**2,4-dienoyl-CoA reductase (VC_1993), Vibrio cholerae [Q9KQK5]**

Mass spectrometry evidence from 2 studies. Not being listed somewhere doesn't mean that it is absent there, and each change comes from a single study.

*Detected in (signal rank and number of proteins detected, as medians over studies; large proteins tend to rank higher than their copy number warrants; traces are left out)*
- cultured cells  no. 470 of 2200 (1 study)

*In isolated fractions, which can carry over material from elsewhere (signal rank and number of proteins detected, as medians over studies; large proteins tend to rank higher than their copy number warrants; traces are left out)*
- cultured cells, membranes  no. 160 of 1700 (1 study)

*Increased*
- Vibrio cholerae cells | rpoN knockout vs wild type | 1.5× (n=4)